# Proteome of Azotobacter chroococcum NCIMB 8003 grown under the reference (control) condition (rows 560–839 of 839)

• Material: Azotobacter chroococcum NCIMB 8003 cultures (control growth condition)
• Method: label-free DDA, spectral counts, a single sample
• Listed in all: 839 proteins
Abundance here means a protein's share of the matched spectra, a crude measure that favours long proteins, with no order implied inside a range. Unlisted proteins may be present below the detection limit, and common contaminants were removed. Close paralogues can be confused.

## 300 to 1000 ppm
• acpP (Acyl carrier protein) [C1DRH0]
• apeB (Probable M18 family aminopeptidase 2) [C1DQM8]
• argJ (Arginine biosynthesis bifunctional protein ArgJ) [A0AAP9YFV7]
• arsC (Arsenate reductase) [A0AAP9YBC8]
• bamD (Outer membrane protein assembly factor BamD) [A0A4R1Q084]
• carA (Carbamoyl phosphate synthase small chain) [A0AAP9YFF2]
• cpoB (Cell division coordinator CpoB) [A0A4R1PMS8]
• dabA (Probable inorganic carbon transporter subunit DabA) [A0AAP9YG57]
• dadA (D-amino acid dehydrogenase) [A0AAQ0BYN5]
• ddl (D-alanine--D-alanine ligase) [A0AA43Z774]
• dxs (1-deoxy-D-xylulose-5-phosphate synthase) [A0A4R1PT77]
• EV691_101135 (Acyl dehydratase) [A0A4R1Q1B7]
• EV691_101140 (Phosphonate transport system substrate-binding protein) [A0A4Q9VWG0]
• EV691_101353 (DUF904 domain-containing protein) [A0A4R1PX12]
• EV691_102221 (Putative membrane protein affecting hemolysin expression) [A0A4R1Q0C6]
• EV691_102321 (Putative periplasmic trehalase) [A0A4R1PUE0]
• EV691_102356 (PhoH-like protein) [A0A4Q9VKE7]
• EV691_10246 (Outer membrane protein with glycine zipper) [A0A4R1PR64]
• EV691_10265 (Cytochrome c peroxidase) [A0A4R1PSP3]
• EV691_103139 (Type IV pilus assembly protein PilB) [A0A4R1PSU0]
• EV691_10356 (Putative lipoprotein) [A0A4R1PSM3]
• EV691_104151 (Protein TonB) [A0A4R1PS80]
• EV691_105113 (ABC-type uncharacterized transport system involved in gliding motility auxiliary subunit) [A0A4R1PYT8]
• EV691_10673 (Nucleoid-associated protein EV691_10673) [A0A4R1PY22]
• EV691_107139 (Putative beta-barrel assembly-enhancing protease) [A0A4R1PQ84]
• EV691_107142 (Glycine cleavage system transcriptional repressor) [A0A4R1PMU7]
• EV691_107162 (Carboxyl-terminal processing protease) [A0A4R1PQA2]
• EV691_10842 (PhoH-like ATPase) [A0A4R1PPB4]
• EV691_10933 (2-methylaconitate cis-trans isomerase) [A0A4R1PLE7]
• EV691_10947 (Uncharacterized protein DUF3359) [A0A4R1PNS7]
• EV691_10993 (Uncharacterized protein) [A0A4R1PN51]
• EV691_11019 (Beta-hydroxylase) [A0A4Q9VBZ0]
• EV691_11069 (Thioredoxin) [A0A4R1PQB5]
• EV691_1121 (2,3-bisphosphoglycerate-independent phosphoglycerate mutase) [A0A4R1PJZ5]
• EV691_11227 (Cell division protein ZapA) [A0A4Q9VTE1]
• EV691_11239 (Delta-aminolevulinic acid dehydratase) [A0A4R1PMI4]
• EV691_1128 (Acetyltransferase (GNAT) family protein) [A0A4R1PK71]
• EV691_11327 (Anti-anti-sigma factor) [A0A4R1PM29]
• EV691_11545 (Amino acid/amide ABC transporter substrate-binding protein (HAAT family)) [A0A4R1PKV4]
• EV691_11736 (Dihydropteroate synthase) [A0A4R1PIX5]
• EV691_12022 (Cysteine desulfurase) [A0A4R1PMS9]
• EV691_12111 (SAM-dependent methyltransferase) [A0A4R1PJR6]
• EV691_12227 (Cytoskeleton protein RodZ) [A0A4R1PMH5]
• EV691_12423 (Putative membrane protein YkoI) [A0A4R1PRR9]
• EV691_13127 (Rhodanese-related sulfurtransferase) [A0A4R1PGH4]
• EV691_13829 (ParB family chromosome partitioning protein) [A0A4R1P632]
• EV691_1409 (DNA 3'-5' helicase) [A0A4R1PF52]
• EV691_1414 (Flavodoxin) [A0A4R1NZG7]
• EV691_1424 (Peptidase inhibitor I78 family protein) [A0A4V2Q5B2]
• EV691_1494 (Putative sterol carrier protein) [A0A4R1P890]
• EV691_15417 (OsmC family protein) [A0A4R1P057]
• EV691_15420 (Histidine triad (HIT) family protein) [A0A4Q9VI07]
• EV691_1572 (Maltoporin) [A0A4R1P1M4]
• EV691_1622 (Probable periplasmic serine endoprotease DegP-like) [A0A4R1NU68]
• EV691_1627 (L-aspartate oxidase) [A0A4R1NS59]
• EV691_1703 (LacI family transcriptional regulator) [A0A4R1NTI8]
• fabD (Malonyl CoA-acyl carrier protein transacylase) [A0AAP9YEQ6]
• ffh (Signal recognition particle protein) [A0A4R1PP49]
• fnr (Crp/Fnr family transcriptional regulator) [A0A4Q9VH14]
• gatC (Aspartyl/glutamyl-tRNA(Asn/Gln) amidotransferase subunit C) [C1DQ38]
• gcvH (Glycine cleavage system H protein) [A0A4R1PU21]
• gcvP (Glycine dehydrogenase (decarboxylating)) [A0AAP9YCU4]
• GKQ51_00435 (Copper resistance system multicopper oxidase) [A0AAP9YE09]
• GKQ51_01900 (Hydrogen peroxide-inducible genes activator) [A0A4Q9VWA4]
• GKQ51_03525 (Universal stress protein) [A0AAQ0BZC7]
• GKQ51_04030 (Iron-sulfur cluster-binding protein) [A0AAP9YF21]
• GKQ51_05830 (peptidoglycan glycosyltransferase) [A0AAQ0C106]
• GKQ51_06415 (DUF4398 domain-containing protein) [A0AAQ0C018]
• GKQ51_06850 (Alginate biosynthesis protein AlgA) [A0AAQ0C033]
• GKQ51_07210 (SDR family NAD(P)-dependent oxidoreductase) [A0AAP9YEZ6]
• GKQ51_07290 (MBL fold metallo-hydrolase) [A0A4Q9VGI9]
• GKQ51_07490 (TAXI family TRAP transporter solute-binding subunit) [A0AAP9YF11]
• GKQ51_08920 (L,D-transpeptidase family protein) [A0AAP9YH34]
• GKQ51_10885 (Glyceraldehyde-3-phosphate dehydrogenase) [A0AAQ0C0L4]
• GKQ51_10990 (Hsp20/alpha crystallin family protein) [A0AAQ0BWV9]
• GKQ51_11165 (3-hydroxybutyryl-CoA dehydrogenase) [A0AAP9Y9G2]
• GKQ51_11615 (Tetratricopeptide repeat protein) [A0AAP9Y9N1]
• GKQ51_11950 (DUF1993 domain-containing protein) [A0AAQ0BXZ4]
• GKQ51_12370 (SDR family NAD(P)-dependent oxidoreductase) [A0AAQ0BXI0]
• GKQ51_14025 (OmpA family protein) [A0AAQ0BXF1]
• GKQ51_14985 (BolA family transcriptional regulator) [A0AAQ0BY06]
• GKQ51_15070 (DUF485 domain-containing protein) [A0AAQ0BYH6]
• GKQ51_15130 (Zinc-binding dehydrogenase) [A0AAQ0BXP6]
• GKQ51_15525 (Uncharacterized protein) [A0A4U1KUE5]
• GKQ51_15885 (Quorum-sensing-regulated virulence factor family protein) [A0A4Q9VEK1]
• GKQ51_17005 (Octaprenyl diphosphate synthase) [A0A4Q9VJB1]
• GKQ51_17585 (PepSY domain-containing protein) [A0A4Q9VJQ1]
• GKQ51_18125 (Alpha,alpha-phosphotrehalase) [A0AAP9YF90]
• GKQ51_20675 (Tryptophan 2-monooxygenase) [A0AAP9YC86]
• GKQ51_21015 (Metal-pseudopaline receptor CntO) [A0AAP9YDB9]
• GKQ51_21700 (Virulence factor SrfB) [A0AAP9YDZ4]
• GKQ51_23650 (AAA family ATPase) [A0AAP9YLP6]
• GKQ51_23780 (DNA-binding protein) [A0AAP9YII4]
• gloB (Hydroxyacylglutathione hydrolase) [A0A4Q9VQX2]
• grxD (Glutaredoxin) [A0A4Q9VMB8]
• HA520_00245 (Outer membrane beta-barrel protein) [A0AA44C6I7]
• HA520_00735 (Sulfurtransferase) [A0AA43Z3K3]
• HA520_03905 (Outer membrane lipoprotein-sorting protein) [A0AA44C755]
• HA520_04330 (Response regulator transcription factor) [A0AA43Z4K6]
• HA520_05625 (Aminopeptidase) [A0AA43Z4I4]
• HA520_05630 (Hypoxanthine-guanine phosphoribosyltransferase) [A0AA43Z4I8]
• HA520_07095 (Phosphate acetyltransferase) [A0AA44C813]
• HA520_08405 (Glutamate-pyruvate aminotransferase AlaA) [A0AA43Z614]
• HA520_08495 (Organic hydroperoxide resistance protein) [A0AA44C883]
• HA520_08800 (UPF0434 protein HA520_08800) [A0AA44C6D5]
• HA520_09250 (Deoxyguanosinetriphosphate triphosphohydrolase) [A0AA43Z881]
• HA520_12160 (Cytochrome bd-I ubiquinol oxidase subunit CydA) [A0AA43Z6W5]
• HA520_13135 (BON domain-containing protein) [A0AA43Z789]
• HA520_13265 (Intermembrane phospholipid transport system ATP-binding protein MlaF) [A0AA43Z7A1]
• HA520_15625 (Peptidoglycan DD-metalloendopeptidase family protein) [A0AA43Z962]
• HA520_15810 (Esterase) [A0AA44C7Q4]
• HA520_16655 (HlyD family secretion protein) [A0AA43Z9W6]
• HA520_20220 (Peptidase) [A0AA43ZAY7]
• HA520_20290 (Circularly permuted type 2 ATP-grasp protein) [A0AA43Z9Z4]
• HA520_21435 (Aldo/keto reductase) [A0AA44C8N1]
• hisH (Imidazole glycerol phosphate synthase subunit HisH) [A0A4R1PU12]
• ispA ((2E,6E)-farnesyl diphosphate synthase) [A0AAP9YC52]
• lepA (Elongation factor 4) [A0AA44C6Y3]
• leuB (3-isopropylmalate dehydrogenase) [A0A4V2Q7D3]
• mtaD (5-methylthioadenosine/S-adenosylhomocysteine deaminase) [A0AAQ0C0P6]
• murA (UDP-N-acetylglucosamine 1-carboxyvinyltransferase) [A0AAP9YFL5]
• nadA (Quinolinate synthase) [A0AA44C6J5]
• nadE (Glutamine-dependent NAD(+) synthetase) [A0AA44C7Q2]
• nadK (NAD kinase) [C1DPY6]
• nfsB (Oxygen-insensitive NAD(P)H nitroreductase) [A0AAP9YA04]
• nifA (Nif-specific regulatory protein) [A0A4U1KUA2]
• nudE (ADP compounds hydrolase NudE) [A0A4V6MYZ5]
• obg (GTPase Obg) [C1DEA4]
• panD (Aspartate 1-decarboxylase) [C1DFK0]
• parC (DNA topoisomerase 4 subunit A) [A0AAP9YF78]
• pgl (6-phosphogluconolactonase) [A0AA44C870]
• phoU (Phosphate-specific transport system accessory protein PhoU) [A0A4R1NU90]
• ppk1 (Polyphosphate kinase) [A0AAQ0BYL4]
• pth (Peptidyl-tRNA hydrolase) [A0A4V2Q7W6]
• purE (N5-carboxyaminoimidazole ribonucleotide mutase) [A0AA43Z574]
• purK (N5-carboxyaminoimidazole ribonucleotide synthase) [A0A4R1PIJ8]
• purM (Phosphoribosylformylglycinamidine cyclo-ligase) [C1DRW0]
• pyrC (Dihydroorotase) [A0AAP9YGC0]
• pyrD (Dihydroorotate dehydrogenase (quinone)) [A0AA44C834]
• pyrE (Orotate phosphoribosyltransferase) [A0AAQ0BZE1]
• pyrR (Bifunctional protein PyrR) [A0A4R1PZL6]
• rapA (RNA polymerase-associated protein RapA) [A0A4R1PN84]
• recC (RecBCD enzyme subunit RecC) [A0A4R1PLE1]
• ribH (6,7-dimethyl-8-ribityllumazine synthase) [C1DLH8]
• rluC (Pseudouridine synthase) [A0AAP9YG36]
• rluD (Pseudouridine synthase) [A0AA43Z3A8]
• rpmA (Large ribosomal subunit protein bL27) [A0AA43Z4E7]
• secG (Protein-export membrane protein SecG) [A0AAQ0BZE7]
• trpE (Anthranilate synthase component 1) [A0AAP9YER5]
• trpS (Tryptophan--tRNA ligase) [A0AAQ0BZN5]
• uvrA (UvrABC system protein A) [A0AA43Z3R5]
• valS (Valine--tRNA ligase) [A0AA43Z399]
• wrbA (NAD(P)H:quinone oxidoreductase) [A0AAP9YBA8]
• ychF (Ribosome-binding ATPase YchF) [A0A4U1KUJ3]

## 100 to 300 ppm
• anmK (Anhydro-N-acetylmuramic acid kinase) [A0AA43ZAQ2]
• atpE (ATP synthase subunit c) [A0A4V2Q4J8]
• azoR (FMN dependent NADH:quinone oxidoreductase) [A0AAP9YA72]
• ccmE (Cytochrome c-type biogenesis protein CcmE) [A0AAP9YH86]
• cobQ (Cobyric acid synthase) [A0AA43Z8Y9]
• cra (Catabolite repressor/activator) [A0AA43Z7D7]
• cyaY (Iron-sulfur cluster assembly protein CyaY) [A0AA44C7J9]
• cysB (HTH-type transcriptional regulator CysB) [A0A4R1PLF6]
• cysM (Cysteine synthase) [A0AAQ0BYW7]
• dapB (4-hydroxy-tetrahydrodipicolinate reductase) [C1DFM1]
• dapF (Diaminopimelate epimerase) [A0AAP9YFT3]
• EV691_101332 (Dienelactone hydrolase) [A0A4R1Q1S4]
• EV691_101339 (Uncharacterized protein) [A0A4Q9VEN7]
• EV691_101343 (HPF/RaiA family ribosome-associated protein) [A0A4R1PX04]
• EV691_102174 (Translation initiation factor 1 (eIF-1/SUI1)) [A0A4R1PSZ0]
• EV691_102325 (Cobalt-zinc-cadmium efflux system membrane fusion protein) [A0A4R1PVR9]
• EV691_103100 (Nucleoid-associated protein EV691_103100) [A0A4R1PRU9]
• EV691_103105 (NAD(P)-dependent dehydrogenase (Short-subunit alcohol dehydrogenase family)) [A0A4V2Q7X4]
• EV691_103185 (RNAse G) [A0A4R1PQI3]
• EV691_103193 (Phosphotransferase IIA-like nitrogen-regulatory protein PtsN) [A0A4R1PS34]
• EV691_103205 (Phospholipid transport system transporter-binding protein) [A0A4Q9VBM0]
• EV691_103253 (8-oxo-dGTP diphosphatase) [A0A4R1PQQ0]
• EV691_104142 (Pyridoxal phosphate homeostasis protein) [A0A4R1PYL3]
• EV691_10478 (Uncharacterized protein) [A0A4R1PZF5]
• EV691_10551 (Ferredoxin) [A0A4Q9VEK7]
• EV691_106134 (Gamma-glutamylputrescine oxidase) [A0A4R1PNF7]
• EV691_107149 (DUF1318 domain-containing protein) [A0A4V2Q7N8]
• EV691_10722 (Alpha-E domain-containing protein) [A0A4R1PXD4]
• EV691_10791 (histidine kinase) [A0A4R1PMQ5]
• EV691_108148 (Copper chaperone) [A0A4Q9VKB2]
• EV691_10860 (Small hydrophilic protein) [A0A4R1PM13]
• EV691_109114 (Xanthine dehydrogenase molybdenum binding subunit apoprotein) [A0A4R1PLM4]
• EV691_11018 (Beta-hydroxylase) [A0A4Q9VTV2]
• EV691_11293 (Gamma-glutamyl-gamma-aminobutyraldehyde dehydrogenase) [A0A4R1PPG4]
• EV691_11412 (Multidrug efflux system membrane fusion protein) [A0A4R1PUD4]
• EV691_11645 (ABC-type transport auxiliary lipoprotein component domain-containing protein) [A0A4R1PJ51]
• EV691_11653 (RNA helicase) [A0A4R1PKQ7]
• EV691_11820 (NAD(P)-dependent dehydrogenase (Short-subunit alcohol dehydrogenase family)) [A0A4R1PN26]
• EV691_11945 (Uncharacterized protein) [A0A4R1PTM0]
• EV691_1201 (Uncharacterized protein (TIGR02448 family)) [A0A4R1PSC7]
• EV691_12039 ((Fe-S) protein) [A0A4V2Q7B3]
• EV691_12515 (DUF480 domain-containing protein) [A0A4V2KSY1]
• EV691_12622 (3-oxoadipate CoA-transferase) [A0A4R1PRJ1]
• EV691_12831 (3-methylmercaptopropionyl-CoA dehydrogenase) [A0A4R1PLQ9]
• EV691_14115 (Alkyl hydroperoxide reductase C) [A0A4R1NZH1]
• EV691_15221 (Superfamily II DNA/RNA helicase) [A0A4R1P1G0]
• EV691_15413 (Anthranilate synthase component II) [A0A4R1P1B4]
• EV691_16014 (3-oxoacyl-[acyl-carrier protein] reductase) [A0A4R1NUA7]
• EV691_1604 (Alpha/beta hydrolase) [A0A4R1NU98]
• EV691_16113 (Putative glucose-6-phosphate 1-epimerase) [A0A4R1NS69]
• EV691_1728 (DUF2384 domain-containing protein) [A0A4R1NRW3]
• fabZ (3-hydroxyacyl-[acyl-carrier-protein] dehydratase FabZ) [A0A4Q9VGJ3]
• gatA (Glutamyl-tRNA(Gln) amidotransferase subunit A) [A0AA43Z9Q2]
• GKQ51_00430 (Copper resistance protein B) [A0AAP9YGW7]
• GKQ51_01650 (OsmC family protein) [A0AAQ0BZS7]
• GKQ51_02405 (LemA family protein) [A0AAP9YEP6]
• GKQ51_02980 (Glutathione S-transferase N-terminal domain-containing protein) [A0AAQ0BZ86]
• GKQ51_03785 (Phosphotransferase) [A0AAQ0BZY9]
• GKQ51_04300 (Tetratricopeptide repeat protein) [A0AAQ0C0S1]
• GKQ51_05740 (Anti-sigma factor) [A0AAP9YF89]
• GKQ51_06165 (FAD:protein FMN transferase) [A0AAP9YFD9]
• GKQ51_06500 (Phospho-2-dehydro-3-deoxyheptonate aldolase) [A0AAQ0BZV7]
• GKQ51_06920 (GDP-mannose 4,6-dehydratase) [A0AAP9YFP2]
• GKQ51_07175 (NAD(P)-dependent alcohol dehydrogenase) [A0AAQ0C185]
• GKQ51_07730 (Sugar phosphate isomerase/epimerase) [A0AAQ0C0K4]
• GKQ51_07825 (CcoQ/FixQ family Cbb3-type cytochrome c oxidase assembly chaperone) [A0A4Q9VH04]
• GKQ51_08880 (TatD family hydrolase) [A0AAQ0C1I0]
• GKQ51_08955 (Alpha-L-glutamate ligase-like protein) [A0AAP9YG83]
• GKQ51_10810 (Xanthine dehydrogenase family protein molybdopterin-binding subunit) [A0AAQ0C1D9]
• GKQ51_12075 (Glucan 1,4-alpha-glucosidase) [A0AAP9Y9Y0]
• GKQ51_14035 (Beta-agarase) [A0AAQ0BYA5]
• GKQ51_15840 (Universal stress protein) [A0AAP9YAL4]
• GKQ51_15890 (Xylulose 5-phosphate 3-epimerase) [A0AAQ0BY64]
• GKQ51_16225 (ABC transporter ATP-binding protein) [A0AAP9YAQ4]
• GKQ51_16580 (Membrane-bound PQQ-dependent dehydrogenase, glucose/quinate/shikimate family) [A0AAQ0BZ61]
• GKQ51_17370 (Protein TonB) [A0AAP9YF32]
• GKQ51_18915 (MotA/TolQ/ExbB proton channel family protein) [A0AAP9YC81]
• GKQ51_19690 (Rhodanese-like domain-containing protein) [A0AAP9YD51]
• GKQ51_21655 (VWA domain-containing protein) [A0AAP9YDU8]
• GKQ51_21685 (VWA domain-containing protein) [A0AAP9YDE0]
• GKQ51_21800 (ATP-binding protein) [A0AAP9YHS0]
• glnD (Bifunctional uridylyltransferase/uridylyl-removing enzyme) [A0AA43Z438]
• gloA (Lactoylglutathione lyase) [A0A4Q9VE55]
• gltX (Glutamate--tRNA ligase) [A0A4R1PNC4]
• gpsA (Glycerol-3-phosphate dehydrogenase [NAD(P)+]) [C1DLY5]
• HA520_03615 (Translocation and assembly module subunit TamA) [A0AA43Z3R8]
• HA520_06110 (UPF0312 protein HA520_06110) [A0AA43Z607]
• HA520_06630 (Uptake hydrogenase large subunit) [A0AA43Z5F5]
• HA520_06785 (Dinitrogenase iron-molybdenum cofactor biosynthesis protein) [A0AA43Z697]
• HA520_08760 (S49 family peptidase) [A0AA43Z5W4]
• HA520_08845 (Glycerophosphodiester phosphodiesterase) [A0AA43Z5P7]
• HA520_09040 (Universal stress protein) [A0AA44C822]
• HA520_09435 (Chromosome partitioning protein ParA) [A0AA43Z750]
• HA520_15840 (PaaI family thioesterase) [A0AA43Z9L5]
• HA520_19435 (FAD-dependent oxidoreductase) [A0AA43Z9H7]
• HA520_19585 (Aminotransferase class I/II-fold pyridoxal phosphate-dependent enzyme) [A0AA43Z9J6]
• HA520_19990 (Glucan 1,4-alpha-glucosidase) [A0AA43ZA71]
• hemC (Porphobilinogen deaminase) [A0AA43Z883]
• hisA (1-(5-phosphoribosyl)-5-[(5-phosphoribosylamino)methylideneamino] imidazole-4-carboxamide isomerase) [C1DJD2]
• hisB (Imidazoleglycerol-phosphate dehydratase) [A0A4R1PP92]
• hslO (33 kDa chaperonin) [A0A4R1PR54]
• iscA (Iron-binding protein IscA) [A0AA43Z4B7]
• lpxA (Acyl-[acyl-carrier-protein]--UDP-N-acetylglucosamine O-acyltransferase) [A0A4R1PNX4]
• map (Methionine aminopeptidase) [A0A4V2Q7U8]
• metZ (O-succinylhomoserine sulfhydrylase) [A0A4R1PM74]
• miaB (tRNA-2-methylthio-N(6)-dimethylallyladenosine synthase) [A0AA44C4S9]
• minE (Cell division topological specificity factor) [C1DQM6]
• moaB (Molybdenum cofactor biosynthesis protein B) [A0A4U1KET5]
• msrB (Peptide methionine sulfoxide reductase MsrB) [C1DRM1]
• mtnD (Acireductone dioxygenase) [A0A4V2KTE3]
• nifH (Nitrogenase iron protein) [A0AA44C7Y0]
• pfkB (Phosphofructokinase) [A0AAP9YES1]
• pgl-2 (6-phosphogluconolactonase) [C1DDK6]
• pilH (Response regulator) [A0A4V2KS99]
• pilW (Type IV pilus biogenesis/stability protein PilW) [A0AA44C7N9]
• pycB (Pyruvate carboxylase subunit B) [C1DH60]
• rlmB (23S rRNA (guanosine-2'-O-)-methyltransferase RlmB) [A0AA43Z2R4]
• rnfC (Ion-translocating oxidoreductase complex subunit C) [A0A4R1PT85]
• rnhA (Ribonuclease H) [A0A4R1PUZ0]
• rpmH (Large ribosomal subunit protein bL34) [C1DNG0]
• rpmJ (Large ribosomal subunit protein bL36) [A0A4R1PSS9]
• rpoS (RNA polymerase sigma factor RpoS) [A0A4Q9VGL0]
• rsd (Sigma D regulator) [A0AA43Z9F7]
• rsfS (Ribosomal silencing factor RsfS) [A0A4Q9VL19]
• trkA (Trk system potassium uptake protein TrkA) [A0AA44C7X4]
• ureG (Urease accessory protein UreG) [C1DMZ7]